## Mtmr1 (Phosphatidylinositol-3-phosphate phosphatase MTMR1) in Mus musculus

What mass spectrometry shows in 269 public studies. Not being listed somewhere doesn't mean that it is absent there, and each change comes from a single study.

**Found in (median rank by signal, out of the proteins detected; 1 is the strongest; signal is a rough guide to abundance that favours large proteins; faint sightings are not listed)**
- Hepa 1-6 cells [#330 of 7800 (1 study)]
- T-cell blasts [#400 of 4100 (1 study)]
- thalamus [#1800 of 8800 (1 study)]
- corpus callosum [#1400 of 5100 (2 studies, 1100 to 1700)]
- prefrontal cortex [#1600 of 5600 (4 studies, 1300 to 1800)]
- MIN6 cells [#2000 of 8300 (1 study)]
- retina [#1900 of 6700 (4 studies, 1500 to 4300)]
- hippocampus [#1600 of 4500 (35 studies, middle half 1400 to 1900)]
- cerebral cortex [#1900 of 6300 (11 studies, middle half 1500 to 2200)]
- brain [#1800 of 5600 (36 studies, middle half 1700 to 2100)]
- nucleus accumbens [#1900 of 5400 (1 study)]
- cortex [#1400 of 2900 (2 studies, 960 to 1800)]
- gonadal adipose tissue [#2200 of 6400 (1 study)]
- olfactory bulb [#2000 of 5200 (2 studies)]
- forebrain [#2400 of 7600 (1 study)]
- cortical astrocytes [#2300 of 6500 (1 study)]
- large intestine [#2400 of 7300 (1 study)]
- subcutaneous white adipose tissue [#2200 of 6100 (1 study)]
- striatum [#2200 of 5700 (7 studies, 1500 to 2900)]
- induced regulatory T cells [#1800 of 3800 (1 study)]
- glomeruli [#2900 of 9700 (1 study)]
- frontal cortex [#2200 of 5400 (2 studies, 1600 to 2900)]
- stomach [#2600 of 7100 (1 study)]
- heart [#2400 of 5900 (3 studies, 2100 to 3600)]
- natural killer cells [#2200 of 4600 (1 study)]
- small intestine [#2700 of 6900 (1 study)]
- hypothalamus [#2600 of 6300 (5 studies, 1700 to 3400)]
- ML-1 cells [#2700 of 7000 (1 study)]
- N9 microglia [#2600 of 6300 (1 study)]
- cerebellum [#2800 of 6700 (4 studies, 2200 to 3300)]
- T cells [#3000 of 7400 (1 study)]
- B cells [#2800 of 6800 (2 studies, 2100 to 3500)]
- blood myeloid cells [#2700 of 6000 (1 study)]
- cultured hippocampal neurons [#2400 of 4400 (1 study)]
- podocytes [#3100 of 7400 (1 study)]
- NIH-3T3 cells [#2900 of 5700 (1 study)]
- hepatocytes [#3200 of 7100 (2 studies, 2800 to 3700)]
- lymph node T cells [#3300 of 7000 (1 study)]
- hippocampal neurons [#3400 of 7300 (2 studies, 3200 to 3600)]
- MH22a cells [#3100 of 6300 (1 study)]
- dorsal root ganglion [#3500 of 7900 (3 studies, 1000 to 4800)]
- CD4+ T cells [#3300 of 7100 (6 studies, 2500 to 4800)]
- soleus muscle [#2800 of 4900 (2 studies, 2500 to 3200)]
- spleen [#3700 of 8100 (7 studies, 2400 to 5500)]
- astrocytes [#3300 of 6200 (1 study)]
- brain endothelial cells [#3600 of 7200 (1 study)]
- liver [#3400 of 6500 (21 studies, middle half 2800 to 4000)]
- kidney [#3400 of 6300 (6 studies, 2200 to 5400)]
- brown adipose tissue [#3100 of 5300 (3 studies, 2800 to 4700)]
- spleen B cells [#3300 of 5900 (2 studies, 3200 to 3400)]
- activated B cells [#3800 of 7800 (2 studies, 3400 to 4200)]
- cortical neurons [#3600 of 6900 (3 studies, 1900 to 4700)]
- liver sinusoidal endothelial cells [#3500 of 6500 (1 study)]
- activated splenocytes [#3100 of 5000 (1 study)]
- colon epithelial cells [#3700 of 7300 (2 studies, 3000 to 4400)]
- naive CD8+ T cells [#2900 of 4300 (1 study)]
- sciatic nerve [#3700 of 7000 (3 studies, 760 to 4200)]
- cytotoxic T cells [#3600 of 6700 (4 studies, 3500 to 3800)]
- colon [#4300 of 9400 (2 studies, 4200 to 4400)]
- CD8+ T cells [#3700 of 6800 (9 studies, middle half 3600 to 3800)]
- IMG microglial cells [#3900 of 7700 (2 studies, 3000 to 4800)]
- spinal cord stem cell cultures [#3900 of 7700 (1 study)]
- Th2 cells [#3800 of 7200 (2 studies, 3300 to 4200)]
- NSC-34 cells [#3600 of 6300 (1 study)]
- C2C12 cells [#3800 of 7200 (1 study)]
- midbrain [#3200 of 5100 (1 study)]
- E0771 cells [#3500 of 6000 (1 study)]
- primary neurons [#4300 of 9200 (1 study)]
- MutuDC cells [#3600 of 6400 (1 study)]
- gastrocnemius muscle [#3100 of 4700 (2 studies, 2800 to 3400)]
- paw skin [#3800 of 6900 (2 studies, 3500 to 4100)]
- bone marrow [#4000 of 7600 (2 studies, 2300 to 5800)]
- bone marrow-derived macrophages [#4100 of 7800 (3 studies, 2700 to 5100)]
- heart left ventricle [#3300 of 5100 (2 studies, 3300 to 3400)]
- Th17 cells [#3600 of 6000 (1 study)]
- forebrain excitatory neurons [#3200 of 4700 (1 study)]
- testis [#4300 of 8400 (3 studies, 4100 to 5800)]
- kidney tubules [#3800 of 6600 (1 study)]
- subcutaneous adipose tissue [#4400 of 8700 (1 study)]
- thymus [#4300 of 7900 (2 studies, 4000 to 4600)]
- immortalized bone marrow-derived macrophages [#3500 of 5100 (1 study)]
- embryonic fibroblasts [#4300 of 7700 (5 studies, 3500 to 5700)]
- forearm bone [#3900 of 6400 (1 study)]
- peritoneal macrophages [#4100 of 6800 (1 study)]
- kidney glomerulus [#4600 of 8800 (1 study)]
- lung [#4100 of 7000 (7 studies, 2800 to 5000)]
- γδT17 cells [#3900 of 6100 (1 study)]
- visceral adipose tissue [#4700 of 8700 (1 study)]
- bone marrow inflammatory monocytes [#4100 of 6700 (1 study)]
- lung fibroblasts [#4200 of 7100 (1 study)]
- RAW264.7 cells [#4000 of 6200 (1 study)]
- embryonic stem cells [#4100 of 6500 (2 studies, 3900 to 4200)]
- thoracic aorta [#4500 of 7900 (1 study)]
- BV-2 cells [#4300 of 7100 (2 studies, 4100 to 4500)]
- macrophages [#3800 of 5500 (2 studies)]
- blood progenitor cells [#4700 of 8300 (1 study)]
- spinal cord macrophages [#4800 of 8400 (1 study)]
- adipose tissue [#4200 of 6500 (1 study)]
- embryonic cerebral cortex [#4100 of 6200 (2 studies, 3500 to 4800)]
- tenocytes [#4200 of 6200 (1 study)]
- cultured microglia [#4500 of 7000 (1 study)]
- hepatoma cells [#5000 of 8600 (1 study)]
- splenic red pulp macrophages [#4300 of 6400 (1 study)]
- glomerulus [#4300 of 6300 (3 studies, 3900 to 5100)]
- microglia [#4700 of 7200 (4 studies, 3100 to 4900)]
- pancreas [#4800 of 7400 (2 studies, 4200 to 5300)]
- mast cells [#4500 of 6600 (1 study)]
- gonadal white adipocytes [#5000 of 7600 (1 study)]

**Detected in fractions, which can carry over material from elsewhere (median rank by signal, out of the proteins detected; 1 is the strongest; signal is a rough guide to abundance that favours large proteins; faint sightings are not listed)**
- T-cell blasts, exosomes [#50 of 3100 (1 study)]
- T-cell blasts, T-cell immunological synaptosomes [#93 of 3300 (1 study)]
- brain, synaptoneurosomes [#820 of 4300 (1 study)]
- striatum synaptosomes, synaptosomes [#640 of 2500 (1 study)]
- cerebral cortex, synaptoneurosomes [#1200 of 8600 (1 study)]
- hippocampus, synaptosomes [#1200 of 6400 (2 studies, 1100 to 1300)]
- cerebral cortex, synaptosomes [#1200 of 6400 (2 studies)]
- hippocampus, cytosol [#1400 of 7800 (1 study)]
- brain, membranes [#1100 of 4300 (2 studies, 1100 to 1200)]
- bone marrow, cytoplasm [#1600 of 8000 (1 study)]
- striatum, synaptosomes [#1700 of 7800 (1 study)]
- cerebral cortex, cytosol [#2000 of 8200 (1 study)]

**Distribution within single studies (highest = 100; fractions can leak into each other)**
- brain 100, kidney 58, liver 46
- brain 100, liver 45, kidney 43
- brain 100, liver 52, kidney 45, subcutaneous white adipose tissue 40, down to lung 28

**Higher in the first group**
- 4 weeks vs 1 week of age — brain of C57BL/6J mice — 1.9x (n=9)
- LPS (6 h) vs untreated, in MARCKS knockout cells — immortalized mouse macrophages with CRISPR MARCKS knockout — 3.6x (n=3)
- zygotene vs leptotene spermatocytes — sorted male germ cells from mouse testis — 2.9x (n=3)
- 4 weeks vs 1 week of age — spleen of C57BL/6J mice — 1.6x (n=10)

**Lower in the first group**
- leukemia with homozygous mutant IL7R vs control pro/pre-B cells — sorted CD45-intermediate B220-intermediate IgM-negative pro- and pre-B cell precursors from bone marrow of mice — 1.5x (n=3)
- DSS colitis day 10 vs healthy — decellularized extracellular matrix of colon from mice — 2.6x (n=5)
- DSS colitis day 80 vs healthy — decellularized extracellular matrix of colon from mice — 2.5x (n=5)

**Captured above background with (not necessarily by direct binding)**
- poly-dG pull-down vs poly-dA pull-down — biotin-poly-dG (15-mer) pull-downs from brain lysate of 16-week-old C57BL/6J mice vs biotin-poly-dA (15-mer) pull-downs from brain lysate of 16-week-old C57BL/6J mice — 14x (n=2)
- TRIB3-tGFP pull-down vs tGFP alone — TurboGFP-Trap pull-downs from mouse IBA brown pre-adipocyte cells with doxycycline-inducible tGFP constructs — quantified only in TRIB3-tGFP (n=3)
- PSD-targeted TurboID vs no TurboID — streptavidin pull-downs from somatosensory cortex of Tlx3-Cre mice (layer 5 IT neurons) — 3x (n=2)

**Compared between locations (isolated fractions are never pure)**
- isolated brain endothelial cells vs full brain tissue — Mus musculus — 5.5x lower (n=4)
- cerebellum vs frontal cortex — Mus musculus — 1.8x lower (n=8)
- dorsal spinal cord vs dorsal root ganglia — Mus musculus — 1.6x higher (n=6)
- kidney vs brain — Mus musculus — 1.7x lower (n=2)
- kidney vs brain — Mus musculus — 2.3x lower (n=2)
- kidney vs liver, ZT7 — Mus musculus nuclear extract — 1.6x lower (n=3)
- liver vs brain — Mus musculus — 2.2x lower (n=2)
- lung vs liver, ZT7 — Mus musculus nuclear extract — 1.5x lower (n=3)
- TIS vs parental cell lysate — Mus musculus T-cell blasts — 9.3x higher (n=3)
- exosomes vs parental cell lysate — Mus musculus T-cell blasts — 27x higher (n=3)
- TIS vs parental cell lysate — Mus musculus T-cell blasts — 26x higher (n=3)
- exosomes vs parental cell lysate — Mus musculus T-cell blasts — 2.2x higher (n=3)

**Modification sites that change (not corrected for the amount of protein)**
- S350 phosphorylation (Q9Z2C4): pilocarpine-induced status epilepticus vs mock treatment, both 24 h after, diazepam given to both — hippocampus of adult male C57BL/6N mice — 1.3x higher (n=4)
- S47 phosphorylation (Q9Z2C4): P301S (PS19) tauopathy model vs wild type — brain (anterior left hemisphere) of mice — 3.6x higher (n=4)
- S47 phosphorylation (Q9Z2C4): TrkC D240A;D242A knock-in vs wild type — cortex of 4-6 week-old mice — 1.4x lower (n=4)
- S47 phosphorylation (Q9Z2C4): full-length Fgfr2 overexpression vs GFP — mouse NMuMG mammary epithelial cells stably expressing the indicated construct — 1.6x higher (n=4)
- S657 phosphorylation (Q9Z2C4): TNF vs untreated, both insulin-stimulated — mouse 3T3-L1 adipocytes differentiated in culture — 1.7x lower (n=4)
- S657 phosphorylation (Q9Z2C4): dexamethasone vs untreated, both unstimulated — mouse 3T3-L1 adipocytes differentiated in culture — 1.6x lower (n=4)
- Y87 phosphotyrosine (Q9Z2C4): Fgfr2 lacking exon 18 vs full-length Fgfr2 — mouse NMuMG mammary epithelial cells stably expressing the indicated construct — 3.1x higher (n=3)